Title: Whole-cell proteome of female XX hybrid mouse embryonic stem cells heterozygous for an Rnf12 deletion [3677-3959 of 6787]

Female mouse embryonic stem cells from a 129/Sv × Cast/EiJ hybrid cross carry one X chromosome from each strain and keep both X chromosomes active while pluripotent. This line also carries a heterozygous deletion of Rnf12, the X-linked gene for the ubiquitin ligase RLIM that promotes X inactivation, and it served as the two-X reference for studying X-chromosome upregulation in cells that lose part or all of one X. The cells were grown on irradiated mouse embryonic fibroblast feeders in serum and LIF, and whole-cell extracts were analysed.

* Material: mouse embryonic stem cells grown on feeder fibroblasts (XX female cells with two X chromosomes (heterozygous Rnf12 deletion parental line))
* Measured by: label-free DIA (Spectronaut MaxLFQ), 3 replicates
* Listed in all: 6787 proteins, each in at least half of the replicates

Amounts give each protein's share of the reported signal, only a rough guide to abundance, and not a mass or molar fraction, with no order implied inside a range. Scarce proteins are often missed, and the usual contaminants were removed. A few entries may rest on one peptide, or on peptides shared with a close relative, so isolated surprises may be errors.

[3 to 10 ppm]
* 0610012G03Rik RIKEN cDNA 0610012G03 gene
* Abcb8 Mitochondrial potassium channel ATP-binding subunit
* Acot13 Acyl-coenzyme A thioesterase 13
* Acox3 Peroxisomal acyl-coenzyme A oxidase 3
* Add1 Alpha-adducin
* Ak3 GTP:AMP phosphotransferase AK3, mitochondrial
* Akap8l A-kinase anchor protein 8-like
* Akap9 A-kinase anchor protein 9
* Ank2 Ankyrin-2
* Anxa4 Annexin A4
* Apeh Acylamino-acid-releasing enzyme
* Araf Serine/threonine-protein kinase A-Raf
* Arfgap2 ADP-ribosylation factor GTPase-activating protein 2
* Arhgap12 Isoform of Q8C0D4, Rho GTPase-activating protein 12
* Arid4b AT-rich interactive domain-containing protein 4B
* Arl3 ADP-ribosylation factor-like protein 3
* Arln Sarcoplasmic/endoplasmic reticulum calcium ATPase regulator ARLN
* Armc6 Armadillo repeat-containing protein 6
* Asl Argininosuccinate lyase
* Atp6v0a1 V-type proton ATPase 116 kDa subunit a 1
* Atp9a Probable phospholipid-transporting ATPase IIA
* B3glct Beta-1,3-glucosyltransferase
* B4galnt3 Beta-1,4-N-acetylgalactosaminyltransferase 3
* Bag1 BAG family molecular chaperone regulator 1
* Bcs1l Mitochondrial chaperone BCS1
* Bet1l BET1-like protein
* Bex4 Protein BEX4
* Brk1 Protein BRICK1
* Brms1 Breast cancer metastasis-suppressor 1 homolog
* Bst2 Bone marrow stromal antigen 2
* Cabin1 Calcineurin-binding protein 1
* Camsap3 Calmodulin-regulated spectrin-associated protein 3
* Ccdc51 Mitochondrial potassium channel
* Ccnt2 Cyclin-T2
* Ccz1 Vacuolar fusion protein CCZ1 homolog
* Cdca5 Sororin
* Cdca7l Cell division cycle-associated 7-like protein
* Cdh2 Cadherin-2
* Cenpe Centromere-associated protein E
* Cenpq Centromere protein Q
* Cetn3 Centrin-3
* Chtf18 Chromosome transmission fidelity protein 18 homolog
* Clptm1l Lipid scramblase CLPTM1L
* Clybl Citramalyl-CoA lyase, mitochondrial
* Cmas N-acylneuraminate cytidylyltransferase
* Col1a2 Collagen alpha-2(I) chain
* Commd10 COMM domain-containing protein 10
* Coro2b Coronin-2B
* Creld1 Protein disulfide isomerase Creld1
* Ctu2 Cytoplasmic tRNA 2-thiolation protein 2
* Cybc1 Cytochrome b-245 chaperone 1
* Czib CXXC motif containing zinc binding protein
* D2hgdh D-2-hydroxyglutarate dehydrogenase, mitochondrial
* D8Ertd738e Leydig cell tumor 10 kDa protein homolog
* Dctpp1 dCTP pyrophosphatase 1
* Denr Density-regulated protein
* Dhx57 Putative ATP-dependent RNA helicase DHX57
* Dnaaf10 Dynein axonemal assembly factor 10
* Dnajc17 DnaJ homolog subfamily C member 17
* Dnajc6 Isoform of Q80TZ3, Putative tyrosine-protein phosphatase auxilin
* Dvl2 Segment polarity protein dishevelled homolog DVL-2
* Dync1li2 Cytoplasmic dynein 1 light intermediate chain 2
* Dysf Isoform of Q9ESD7, Dysferlin
* Ecd Protein ecdysoneless homolog
* Eefsec Selenocysteine-specific elongation factor
* Ei24 Etoposide-induced protein 2.4
* Eif4ebp1 Eukaryotic translation initiation factor 4E-binding protein 1
* Elmo1 Engulfment and cell motility protein 1
* Elovl1 Very long chain fatty acid elongase 1
* Emc6 ER membrane protein complex subunit 6
* Eno3 Beta-enolase
* Ensa Alpha-endosulfine
* Ephb2 Ephrin type-B receptor 2
* Ercc4 DNA repair endonuclease XPF
* Erlin1 Erlin-1
* Exoc2 Exocyst complex component 2
* Ext2 Exostosin-2
* Eya3 Isoform of P97480, Eyes absent homolog
* F3 Tissue factor
* Fbn1 Fibrillin-1
* Fbxo28 F-box only protein 28
* Fbxo30 F-box only protein 30
* Fbxo38 F-box only protein 38
* Fcho2 F-BAR domain only protein 2
* Fech Ferrochelatase, mitochondrial
* Fgd1 FYVE, RhoGEF and PH domain-containing protein 1
* Fxn Frataxin, mitochondrial
* Gatb Glutamyl-tRNA(Gln) amidotransferase subunit B, mitochondrial
* Glmn Glomulin
* Gmnn Geminin
* Gon4l GON-4-like protein
* Gpa33 Cell surface A33 antigen
* Gpatch1 G patch domain-containing protein 1
* Gstm2 Glutathione S-transferase Mu 2
* H2bc21 Histone H2B type 2-E
* Hacd2 Very-long-chain (3R)-3-hydroxyacyl-CoA dehydratase 2
* Hagh Hydroxyacylglutathione hydrolase, mitochondrial
* Haus1 HAUS augmin-like complex subunit 1
* Haus3 HAUS augmin-like complex subunit 3
* Haus4 HAUS augmin-like complex subunit 4
* Hck Tyrosine-protein kinase HCK
* Hmbs Porphobilinogen deaminase
* Hmgn1 Non-histone chromosomal protein HMG-14
* Hmgxb4 HMG box domain-containing 4
* Hs2st1 Heparan sulfate 2-O-sulfotransferase 1
* Hsdl2 Hydroxysteroid dehydrogenase-like protein 2
* Ipo8 Importin-8
* Iqgap2 Ras GTPase-activating-like protein IQGAP2
* Irf3 Interferon regulatory factor 3
* Isoc2a Isochorismatase domain-containing protein 2A
* Kctd5 BTB/POZ domain-containing protein KCTD5
* Kif3b Kinesin-like protein KIF3B
* Kras GTPase KRas
* Kyat3 Kynurenine--oxoglutarate transaminase 3
* Larp4b La-related protein 4B
* Lcor Isoform of Q6ZPI3, Ligand-dependent corepressor
* Ldah Lipid droplet-associated hydrolase
* Lrch2 Leucine-rich repeat and calponin homology domain-containing protein 2
* Mafg Transcription factor MafG
* Maged1 Melanoma-associated antigen D1
* Map7d1 MAP7 domain-containing protein 1
* Mcu Calcium uniporter protein, mitochondrial
* Mdp1 Magnesium-dependent phosphatase 1
* Med12 Mediator of RNA polymerase II transcription subunit 12
* Med19 Mediator of RNA polymerase II transcription subunit 19
* Med25 Mediator of RNA polymerase II transcription subunit 25
* Med30 Mediator of RNA polymerase II transcription subunit 30
* Mfn2 Mitofusin-2
* Mios GATOR2 complex protein MIOS
* Mpp7 Isoform of Q8BVD5, MAGUK p55 subfamily member 7
* Mrm3 rRNA methyltransferase 3, mitochondrial
* Mtbp Mdm2-binding protein
* Mto1 5-taurinomethyluridine-[tRNA] synthase subunit MTO1, mitochondrial
* Mtr Methionine synthase
* Mtres1 Mitochondrial transcription rescue factor 1
* Myh14 Myosin-14
* Myo10 Unconventional myosin-X
* Myo9b Unconventional myosin-IXb
* N4bp2l2 NEDD4-binding protein 2-like 2
* Nck1 SH2/SH3 adapter protein Nck1
* Nelfcd Negative elongation factor D
* Nfxl1 Nuclear transcription factor, X-box-binding-like 1
* Nhsl3 NHS-like protein 3
* Nin Ninein
* Nme6 Nucleoside diphosphate kinase 6
* Nmral1 NmrA-like family domain-containing protein 1
* Noa1 Nitric oxide-associated protein 1
* Nqo1 NAD(P)H dehydrogenase [quinone] 1
* Nrbp1 Nuclear receptor-binding protein
* Nrm Nurim
* Nsrp1 Nuclear speckle splicing regulatory protein 1
* Nt5c2 Cytosolic purine 5'-nucleotidase
* Nubp1 Cytosolic Fe-S cluster assembly factor NUBP1
* Nubp2 Cytosolic Fe-S cluster assembly factor NUBP2
* Nxn Nucleoredoxin
* Osbpl1a Oxysterol-binding protein-related protein 1
* Palm Paralemmin-1
* Paox Peroxisomal N(1)-acetyl-spermine/spermidine oxidase
* Pars2 Probable proline--tRNA ligase, mitochondrial
* Phrf1 PHD and RING finger domain-containing protein 1
* Phyhd1 Isoform of Q9DB26, Phytanoyl-CoA dioxygenase domain-containing protein 1
* Pi4ka Phosphatidylinositol 4-kinase alpha
* Pigt GPI-anchor transamidase component PIGT
* Plekhg3 Pleckstrin homology domain-containing family G member 3
* Pmvk Phosphomevalonate kinase
* Pole2 DNA polymerase epsilon subunit 2
* Polr2m Isoform of Q6P6I6, DNA-directed RNA polymerase II subunit GRINL1A
* Pop4 Ribonuclease P protein subunit p29
* Ppcs Phosphopantothenate--cysteine ligase
* Ppip5k2 Inositol hexakisphosphate and diphosphoinositol-pentakisphosphate kinase 2
* Ppp6c Serine/threonine-protein phosphatase 6 catalytic subunit
* Prkrip1 PRKR-interacting protein 1
* Prr14 Proline-rich protein 14
* Prrc1 Protein PRRC1
* Psme3ip1 PSME3-interacting protein
* Psmg4 Proteasome assembly chaperone 4
* Psph Phosphoserine phosphatase
* Ptbp3 Isoform of Q8BHD7, Polypyrimidine tract-binding protein 3
* Ptk2 Focal adhesion kinase 1
* Q3U6N9 UPF0488 protein C8orf33 homolog
* Rab27a Ras-related protein Rab-27A
* Rab5b Ras-related protein Rab-5B
* Rab5if GEL complex subunit OPTI
* Rad51 DNA repair protein RAD51 homolog 1
* Rbm15b Putative RNA-binding protein 15B
* Rbms2 RNA-binding motif, single-stranded-interacting protein 2
* Rcc1l RCC1-like G exchanging factor-like protein
* Reep6 Receptor expression-enhancing protein 6
* Rida 2-iminobutanoate/2-iminopropanoate deaminase
* Riok1 Serine/threonine-protein kinase RIO1
* Rlf Rearranged L-myc fusion sequence
* Rsrc1 Serine/Arginine-related protein 53
* Runx2 Runt-related transcription factor 2
* S100a13 Protein S100-A13
* Scamp1 Secretory carrier-associated membrane protein 1
* Sdhaf4 Succinate dehydrogenase assembly factor 4, mitochondrial
* Sec11c Signal peptidase complex catalytic subunit SEC11C
* Sec16a Protein transport protein Sec16A
* Shc1 SHC-transforming protein 1
* Sirt5 NAD-dependent protein deacylase sirtuin-5, mitochondrial
* Ska3 SKA complex subunit 3
* Skic2 Superkiller complex protein 2
* Skp2 S-phase kinase-associated protein 2
* Slc1a3 Excitatory amino acid transporter 1
* Slc25a17 Peroxisomal membrane protein PMP34
* Slc38a2 Sodium-coupled neutral amino acid symporter 2
* Slc39a4 Zinc transporter ZIP4
* Slc44a1 Choline transporter-like protein 1
* Smap Small acidic protein
* Smim15 Small integral membrane protein 15
* Smyd5 Protein-lysine N-trimethyltransferase SMYD5
* Snx18 Isoform of Q91ZR2, Sorting nexin
* Snx27 Sorting nexin-27
* Snx6 Sorting nexin-6
* Sp3 Transcription factor Sp3
* Specc1l Cytospin-A
* Srp19 Isoform of Q9D7A6, Signal recognition particle 19 kDa protein
* Ss18 Protein SSXT
* Stk4 Serine/threonine-protein kinase 4
* Stn1 CST complex subunit STN1
* Strip1 Striatin-interacting protein 1
* Strn Striatin
* Surf2 Surfeit locus protein 2
* Taok1 Serine/threonine-protein kinase TAO1
* Tasor2 Protein TASOR 2
* Tbc1d10b TBC1 domain family member 10B
* Tceal8 Transcription elongation factor A protein-like 8
* Terf2 Telomeric repeat-binding factor 2
* Terf2ip Telomeric repeat-binding factor 2-interacting protein 1
* Tex264 Testis-expressed protein 264 homolog
* Tfap4 Activator protein 4
* Tgm2 Protein-glutamine gamma-glutamyltransferase 2
* Them6 Protein THEM6
* Tinf2 TERF1-interacting nuclear factor 2
* Tiprl TIP41-like protein
* Tkfc Triokinase/FMN cyclase
* Tm9sf3 Transmembrane 9 superfamily member 3
* Tmem160 Transmembrane protein 160
* Tmem258 Dolichyl-diphosphooligosaccharide--protein glycosyltransferase subunit TMEM258
* Tnks1bp1 182 kDa tankyrase-1-binding protein
* Tor1a Torsin-1A
* Tor2a Torsin-2A
* Tprg1l Tumor protein p63-regulated gene 1-like protein
* Tpst2 Protein-tyrosine sulfotransferase 2
* Trappc3 Trafficking protein particle complex subunit 3
* Trappc8 Trafficking protein particle complex 8
* Trim6 Tripartite motif-containing protein 6
* Tsen34 tRNA-splicing endonuclease subunit Sen34
* Tusc3 Dolichyl-diphosphooligosaccharide--protein glycosyltransferase subunit TUSC3
* Uba3 NEDD8-activating enzyme E1 catalytic subunit
* Ube2g1 Ubiquitin-conjugating enzyme E2 G1
* Ube2j1 Ubiquitin-conjugating enzyme E2 J1
* Ube2j2 Ubiquitin-conjugating enzyme E2 J2
* Ube4a Isoform of E9Q735, Ubiquitin conjugation factor E4 A
* Ubn2 Ubinuclein-2
* Ubr2 E3 ubiquitin-protein ligase UBR2
* Ufc1 Ubiquitin-fold modifier-conjugating enzyme 1
* Uqcc3 Ubiquinol-cytochrome-c reductase complex assembly factor 3
* Usp24 Ubiquitin carboxyl-terminal hydrolase 24
* Usp33 Ubiquitin carboxyl-terminal hydrolase 33
* Usp34 Ubiquitin carboxyl-terminal hydrolase 34
* Usp54 Ubiquitin carboxyl-terminal hydrolase 54
* Uxs1 UDP-glucuronic acid decarboxylase 1
* Vps11 Vacuolar protein sorting-associated protein 11 homolog
* Vps16 Vacuolar protein sorting-associated protein 16 homolog
* Vps33b Vacuolar protein sorting-associated protein 33B
* Vps39 Vam6/Vps39-like protein
* Vrk2 Serine/threonine-protein kinase VRK2
* Wdfy1 WD repeat and FYVE domain-containing protein 1
* Wdr26 Isoform of Q8C6G8, WD repeat-containing protein 26
* Wfs1 Wolframin
* Xxylt1 Xyloside xylosyltransferase 1
* Yap1 Transcriptional coactivator YAP1
* Yipf4 Protein YIPF4
* Zbtb44 Zinc finger and BTB domain-containing protein 44
* Zcchc10 Zinc finger CCHC domain-containing protein 10
* Zfp185 Isoform of Q62394, Zinc finger protein 185
* Zfp42 Zinc finger protein 42
* Zfp947 Predicted gene, EG210853
* Znf654 Zinc finger protein 654
* Znf655 Zinc finger protein 655
* Zranb2 Zinc finger Ran-binding domain-containing protein 2
* Zwilch Isoform of Q8R060, Protein zwilch